Title: ZNF512 – Zinc finger protein 512 in Bos taurus

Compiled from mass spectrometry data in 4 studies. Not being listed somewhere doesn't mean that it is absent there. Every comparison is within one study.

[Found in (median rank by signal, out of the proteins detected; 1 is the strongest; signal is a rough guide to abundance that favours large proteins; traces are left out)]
* anterior pituitary; no. 1400 of 3800 (1 study)
* cumulus cells; no. 1200 of 2100 (1 study)
* arcuate nucleus; no. 2200 of 4300 (1 study)
* myoblasts; no. 2400 of 4800 (1 study)